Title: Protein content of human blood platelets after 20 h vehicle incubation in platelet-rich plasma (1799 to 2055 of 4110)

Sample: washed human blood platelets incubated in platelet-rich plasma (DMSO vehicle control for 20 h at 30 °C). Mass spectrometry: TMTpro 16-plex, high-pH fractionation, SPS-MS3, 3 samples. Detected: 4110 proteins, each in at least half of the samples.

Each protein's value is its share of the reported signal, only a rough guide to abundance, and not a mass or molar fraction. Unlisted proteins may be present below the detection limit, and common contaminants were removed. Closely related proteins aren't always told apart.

gene or accession	protein name	amount (%)
CP	Ceruloplasmin	0.013
CLEC2L	C-type lectin domain family 2 member L	0.013
NAA50	N-alpha-acetyltransferase 50	0.013
Q8WYJ5	Protein kinase C inhibitor-2	0.013
SEPHS2	Selenide, water dikinase 2	0.013
RAB11FIP3	Rab11 family-interacting protein 3	0.013
CYTH2	Cytohesin-2	0.013
SNX24	Sorting nexin-24	0.013
PDPR	Pyruvate dehydrogenase phosphatase regulatory subunit, mitochondrial	0.013
SSBP1	Single-stranded DNA-binding protein	0.013
RINL	Ras and Rab interactor-like protein	0.013
DKFZp547A0616	Ras-related protein Rap-2	0.013
STAT5B	Signal transducer and activator of transcription 5B	0.013
A0A384MR27	Galectin	0.013
NAMPT	Nicotinamide phosphoribosyltransferase	0.013
B4DHV5	cDNA FLJ51852, highly similar to Homo sapiens ADP-ribosylhydrolase like 2 (ADPRHL2), mRNA	0.013
TIMP3	Metalloproteinase inhibitor 3	0.013
HEL117	Epididymis luminal protein 117	0.013
RAB35	Ras-related protein Rab-35	0.013
H3BNC9	40S ribosomal protein S17	0.013
WASHC5	WASH complex subunit 5	0.013
B7Z2K7	Non-specific serine/threonine protein kinase	0.013
LAMTOR2	Ragulator complex protein LAMTOR2	0.013
GCC2	GRIP and coiled-coil domain-containing protein 2	0.013
ITGB1BP2	Integrin beta-1-binding protein 2	0.013
RMDN2	Regulator of microtubule dynamics protein 2	0.013
CD55	Complement decay-accelerating factor	0.013
SEPTIN4	Septin-4	0.013
Q59GF1	Anion exchange protein	0.013
CLCN4	H(+)/Cl(-) exchange transporter 4	0.013
COG1	Conserved oligomeric Golgi complex subunit 1	0.013
Q6ZP32	cDNA FLJ26613 fis, clone MPB05565, highly similar to Serine/threonine protein phosphatase 2A, 55 kDa regulatory subunit B, alpha isoform	0.013
RAB8B	Ras-related protein Rab-8B	0.013
ARMC8	Armadillo repeat-containing protein 8	0.013
CRYZL1	Quinone oxidoreductase-like protein 1	0.013
LRRC8A	Leucine rich repeat containing 8 family, member A, isoform CRA_a	0.013
P0DOX7	Immunoglobulin kappa light chain	0.013
NDUFA7	Complex I-B14.5a	0.013
PANK2	Pantothenate kinase 2, mitochondrial	0.013
ENOPH1	Enolase-phosphatase E1	0.013
PSME4	Proteasome activator complex subunit 4	0.013
YOD1	Ubiquitin thioesterase OTU1	0.013
LRSAM1	E3 ubiquitin-protein ligase LRSAM1	0.013
DNAJC10	DnaJ homolog subfamily C member 10	0.013
A0A384NL93	Cytochrome c oxidase polypeptide Vb	0.013
RNASEL	2-5A-dependent ribonuclease	0.013
GLA	Alpha-galactosidase A	0.013
PTGES3	Prostaglandin E synthase 3	0.013
FRY	Protein furry homolog	0.013
GSAP	Gamma-secretase-activating protein	0.013
PEX19	Peroxin-19	0.013
ALG1	Chitobiosyldiphosphodolichol beta-mannosyltransferase	0.013
ATP6V1H	V-type proton ATPase subunit H	0.013
CAPN7	Calpain-7	0.013
CC2D1B	Coiled-coil and C2 domain-containing protein 1B	0.013
ALDH4A1	Multifunctional fusion protein	0.013
ARHGAP5	Rho GTPase-activating protein 5	0.013
MAN2C1	Alpha-mannosidase 2C1	0.013
B4DW52	cDNA FLJ55253, highly similar to Actin, cytoplasmic 1	0.013
GLTP	Glycolipid transfer protein	0.013
GSK3A	Glycogen synthase kinase-3 alpha	0.013
ARHGAP17	Rho GTPase-activating protein 17	0.013
UFC1	Ubiquitin-fold modifier-conjugating enzyme 1	0.013
SIRT2	NAD-dependent protein deacetylase	0.013
AKAP9	A-kinase anchor protein 9	0.013
SRPRB	Signal recognition particle receptor subunit beta	0.013
KIFC3	Kinesin-like protein	0.013
AKT3	Non-specific serine/threonine protein kinase	0.013
PPP1R3E	Protein phosphatase 1 regulatory subunit 3E	0.013
A0A384MTQ5	Terpene cyclase/mutase family member	0.013
CHMP2B	Chromatin modifying protein 2B	0.013
TJAP1	Tight junction-associated protein 1	0.012
NCALD	Neurocalcin-delta	0.012
PLEKHF2	Pleckstrin homology domain-containing family F member 2	0.012
B2R9K6	Platelet-derived growth factor C	0.012
B3KTA5	cDNA FLJ37943 fis, clone CTONG2008621, highly similar to Syntaxin-17	0.012
DCAF7	DDB1- and CUL4-associated factor 7	0.012
RNPEP	Aminopeptidase B	0.012
H2BC18	Histone H2B type 2-F	0.012
FAM162A	Protein FAM162A	0.012
BASP1	Brain acid soluble protein 1	0.012
FAM82C	Family with sequence similarity 82, member C, isoform CRA_a	0.012
OSBPL3	Oxysterol-binding protein-related protein 3	0.012
CYB5B	Cytochrome b5 type B	0.012
RFTN1	Raftlin	0.012
MTAP	S-methyl-5'-thioadenosine phosphorylase	0.012
GAS2L1	GAS2-like protein 1	0.012
FKBP2	Peptidylprolyl isomerase	0.012
PFDN1	Prefoldin subunit 1	0.012
DNAJC11	DnaJ homolog subfamily C member 11	0.012
TUBGCP3	Gamma-tubulin complex component 3	0.012
HSPB11	Chromosome 1 open reading frame 41, isoform CRA_b	0.012
GPX4	Glutathione peroxidase	0.012
METTL26	Methyltransferase-like 26	0.012
TM6SF1	Transmembrane 6 superfamily member 1	0.012
UBE3B	HECT-type E3 ubiquitin transferase	0.012
IL6ST	Interleukin-6 receptor subunit beta	0.012
PPIP5K2	Inositol hexakisphosphate and diphosphoinositol-pentakisphosphate kinase 2	0.012
TBC1D5	TBC1 domain family, member 5, isoform CRA_b	0.012
ITPA	Epididymis secretory sperm binding protein	0.012
SPAST	Spastin	0.012
NMI	N-myc-interactor	0.012
PI4K2A	Phosphatidylinositol 4-kinase type 2-alpha	0.012
NDUFS2	NADH dehydrogenase [ubiquinone] iron-sulfur protein 2, mitochondrial	0.012
PPP3CC	Serine/threonine-protein phosphatase 2B catalytic subunit gamma isoform	0.012
COG7	Conserved oligomeric Golgi complex subunit 7	0.012
MROH1	Maestro heat-like repeat-containing protein family member 1	0.012
HDAC5	Histone deacetylase 5	0.012
CLEC1B	C-type lectin domain family 1 member B	0.012
BANF1	Barrier to autointegration factor 1, isoform CRA_a	0.012
EXOC8	Exocyst complex component 8	0.012
IRGQ	Immunity-related GTPase family Q protein	0.012
SRI	Sorcin	0.012
CD226	CD226 antigen	0.012
MTMR14	Phosphatidylinositol-3,5-bisphosphate 3-phosphatase MTMR14	0.012
RAB3C	Ras-related protein Rab-3C	0.012
A0A384MDX2	Epididymis secretory sperm binding protein	0.012
HTATIP2	Protein HTATIP2	0.012
TAPT1	Transmembrane anterior posterior transformation protein 1 homolog	0.012
B4DPZ3	cDNA FLJ53290, highly similar to Cytoplasmic dynein 1 intermediate chain 2	0.012
EIF4E	Eukaryotic translation initiation factor 4E	0.012
DYNLL2	Dynein light chain 2, cytoplasmic	0.012
BCAP29	B-cell receptor-associated protein	0.012
FOCAD	Focadhesin	0.012
HNRNPH1	Heterogeneous nuclear ribonucleoprotein H	0.012
ACSS2	Acetyl-coenzyme A synthetase	0.012
RIMOC1	RAB7A-interacting MON1-CCZ1 complex subunit 1	0.012
DICER1	Endoribonuclease Dicer	0.012
DECR2	Peroxisomal 2,4-dienoyl-CoA reductase [(3E)-enoyl-CoA-producing]	0.012
A0A140VJZ4	Ubiquitin carboxyl-terminal hydrolase	0.012
B4DZD1	cDNA FLJ52452, highly similar to Latent-transforming growth factor beta-binding protein, isoform 1S	0.012
SERPINF1	Pigment epithelium-derived factor	0.012
GTPBP1	GTP-binding protein 1	0.012
TRIOBP	TRIO and F-actin-binding protein	0.012
HIBCH	3-hydroxyisobutyryl-CoA hydrolase, mitochondrial	0.012
MCTP1	Multiple C2 and transmembrane domain-containing protein 1	0.012
B4DEQ7	cDNA FLJ50003, highly similar to Homo sapiens leucine-rich repeats and calponin homology (CH) domain containing 3 (LRCH3), mRNA	0.012
LDLRAP1	Low density lipoprotein receptor adapter protein 1	0.012
TTC1	Tetratricopeptide repeat protein 1	0.012
CALHM5	Calcium homeostasis modulator protein 5	0.012
METTL7A	Methyltransferase-like protein 7A	0.012
COPS7A	COPS7A protein	0.012
PON1	Serum paraoxonase/arylesterase 1	0.012
ARFIP1	Arfaptin-1	0.012
TBK1	Serine/threonine-protein kinase TBK1	0.012
LTF	Lactotransferrin	0.012
B3KP18	cDNA FLJ30946 fis, clone FEBRA2007622, highly similar to RAD50-interacting protein 1	0.012
WASHC4	WASH complex subunit 4	0.012
PIN4	Peptidyl-prolyl cis-trans isomerase NIMA-interacting 4	0.012
SSH3	Protein phosphatase Slingshot homolog 3	0.012
RANGAP1	Ran GTPase activating protein 1, isoform CRA_d	0.012
B2R8A2	cDNA, FLJ93804, highly similar to Homo sapiens gp25L2 protein (HSGP25L2G), mRNA	0.012
RBCK1	RanBP-type and C3HC4-type zinc finger-containing protein 1	0.012
PARP9	Protein mono-ADP-ribosyltransferase PARP9	0.012
Q53HL9	Sorting nexin-1	0.012
INPP5K	Inositol polyphosphate 5-phosphatase K	0.012
NSDHL	Sterol-4-alpha-carboxylate 3-dehydrogenase, decarboxylating	0.012
PAFAH1B3	Epididymis secretory sperm binding protein	0.012
ATXN2L	Ataxin 2-like, isoform CRA_b	0.012
ADAM9	Disintegrin and metalloproteinase domain-containing protein 9	0.012
COPE	Coatomer subunit epsilon	0.012
XYLT2	Xylosyltransferase 2	0.012
NUDT1	Oxidized purine nucleoside triphosphate hydrolase	0.012
STRN4	Striatin-4	0.012
COG4	Component of oligomeric Golgi complex 4	0.012
LIMD1	LIM domain-containing protein 1	0.012
SULT1A4	Sulfotransferase 1A4	0.012
DUT	Deoxyuridine 5'-triphosphate nucleotidohydrolase, mitochondrial	0.011
LARP1	La-related protein 1	0.011
Q7Z4X2	Complex I-ESSS	0.011
SLC25A5	ADP/ATP translocase 2	0.011
RAD23A	UV excision repair protein RAD23 homolog A	0.011
TRIM21	E3 ubiquitin-protein ligase TRIM21	0.011
SERPINA3	Serpin peptidase inhibitor, clade A (Alpha-1 antiproteinase, antitrypsin), member 3, isoform CRA_c	0.011
ADISSP	Adipose-secreted signaling protein	0.011
MTHFD1L	Formyltetrahydrofolate synthetase	0.011
UBE2K	Ubiquitin-conjugating enzyme E2 K	0.011
TARS3	Threonine--tRNA ligase 2, cytoplasmic	0.011
AKT1	RAC-PK-alpha	0.011
BRK1	Protein BRICK1	0.011
HYCC1	Hyccin	0.011
TUBA3D	Tubulin alpha-3D chain	0.011
RER1	Protein RER1	0.011
EIPR1	EARP and GARP complex-interacting protein 1	0.011
B4DSV8	cDNA FLJ54146, highly similar to Growth hormone-inducible transmembrane protein	0.011
DNAJA1	DnaJ homolog subfamily A member 1	0.011
PDE2A	Phosphodiesterase	0.011
CLCC1	Chloride channel CLIC-like protein 1	0.011
DYNC1LI2	Dynein light intermediate chain	0.011
SCCPDH	Saccharopine dehydrogenase-like oxidoreductase	0.011
TUBB4A	Tubulin beta-4A chain	0.011
CTPS2	CTP synthase 2	0.011
COPZ1	Coatomer subunit zeta	0.011
DLG3	Discs, large homolog 3 (Neuroendocrine-dlg, Drosophila), isoform CRA_b	0.011
CD81	CD81 antigen	0.011
IREB2	Iron-responsive element-binding protein 2	0.011
RAB5A	RAB5A, member RAS oncogene family, isoform CRA_a	0.011
B0AZU0	cDNA, FLJ79530, highly similar to Homo sapiens O-acyltransferase (membrane bound) domain containing 2 (OACT2), mRNA	0.011
SLC33A1	Acetyl-coenzyme A transporter 1	0.011
GLRX	Glutaredoxin (Thioltransferase), isoform CRA_c	0.011
ACAT2	Acetyl-CoA acetyltransferase, cytosolic	0.011
MFF	Mitochondrial fission factor	0.011
CCNY	Cyclin-Y	0.011
NPC2	Epididymal secretory protein E1	0.011
TOMM34	Mitochondrial import receptor subunit TOM34	0.011
PRTFDC1	Phosphoribosyltransferase domain-containing protein 1	0.011
COX5A	Cytochrome c oxidase polypeptide Va	0.011
CSNK1G1	Non-specific serine/threonine protein kinase	0.011
ITIH1	Inter-alpha-trypsin inhibitor heavy chain H1	0.011
ARHGEF6	Rho guanine nucleotide exchange factor 6	0.011
COX7A2	Cytochrome c oxidase subunit 7A2, mitochondrial	0.011
CSTB	CSTB protein	0.011
CRK	V-crk sarcoma virus CT10 oncogene-like protein isoform 1	0.011
ISG15	Ubiquitin-like protein ISG15	0.011
CTSC	Dipeptidyl peptidase 1	0.011
MAP2K1	Dual specificity mitogen-activated protein kinase kinase 1	0.011
B3KM97	Very-long-chain enoyl-CoA reductase	0.011
EIF2AK2	eIF2AK2 protein	0.011
A0A384MDR8	Pyruvate dehydrogenase E1 component subunit beta	0.011
POGLUT1	Protein O-glucosyltransferase 1	0.011
NUDT5	ADP-sugar pyrophosphatase	0.011
C10orf54	C10orf54 protein	0.011
RCC2	Epididymis secretory sperm binding protein	0.011
DPY19L1	Probable C-mannosyltransferase DPY19L1	0.011
E9KL30	Proteasome subunit beta	0.011
GYG1	GYG1 protein	0.011
ACTR1B	Beta-centractin	0.011
COMMD9	COMM domain-containing protein 9	0.011
GOLGA4	Golgin subfamily A member 4	0.011
AHCYL1	Adenosylhomocysteinase	0.011
A0A140VJP2	Methionine adenosyltransferase 2 subunit beta	0.011
A0A1U9X7F9	C6orf47	0.011
SCAMP2	Secretory carrier-associated membrane protein 2	0.011
SH3PXD2B	SH3 and PX domain-containing protein 2B	0.011
GNB4	Guanine nucleotide-binding protein subunit beta-4	0.011
NFATC1	Nuclear factor of activated T-cells, cytoplasmic 1	0.011
EMC3	ER membrane protein complex subunit 3	0.011
WASF3	Wiskott-Aldrich syndrome protein family member	0.011
KATNB1	Katanin p80 WD40 repeat-containing subunit B1	0.011
STEAP3	STEAP family member 3, isoform CRA_b	0.011
A0A140VJP1	Non-specific serine/threonine protein kinase	0.011
ATAD1	Outer mitochondrial transmembrane helix translocase	0.011
CCDC88C	Protein Daple	0.011
CPPED1	Serine/threonine-protein phosphatase CPPED1	0.011
PIP4P1	Type 1 phosphatidylinositol 4,5-bisphosphate 4-phosphatase	0.011
IGF2BP2	Insulin-like growth factor 2 mRNA-binding protein 2	0.011
TCEB1	Elongin-C	0.011
B4DVT8	cDNA FLJ60173, highly similar to Zinc-finger protein ZPR1	0.011
IPO8	Importin-8	0.011
RRAGC	Ras-related GTP-binding protein C	0.011
VPS37B	Vacuolar protein sorting-associated protein 37B	0.011
GPS1	COP9 signalosome complex subunit 1	0.011
RCN1	Reticulocalbin-1	0.011
B2RA52	cDNA, FLJ94700, highly similar to Homo sapiens interleukin-1 receptor-associated kinase 3 (IRAK3), mRNA	0.011
CARS2	Probable cysteine--tRNA ligase, mitochondrial	0.011
AKR1B1	Aldo-keto reductase family 1 member B1	0.011
E5KSX8	Mitochondrial transcription factor A	0.011